**Lmna (Lamin) in Mesocricetus auratus**

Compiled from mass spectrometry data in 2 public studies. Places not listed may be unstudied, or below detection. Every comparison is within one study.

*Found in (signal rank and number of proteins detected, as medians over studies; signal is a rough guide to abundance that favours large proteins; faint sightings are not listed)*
* BHK-21 cells [rank 15 of 7000 (1 study)]
* inferior colliculus [rank 1100 of 5000 (1 study)]

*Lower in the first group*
* 4 °C cold exposure vs 37 °C, in hamster BHK-21 fibroblast cells: 1.3x (n=4)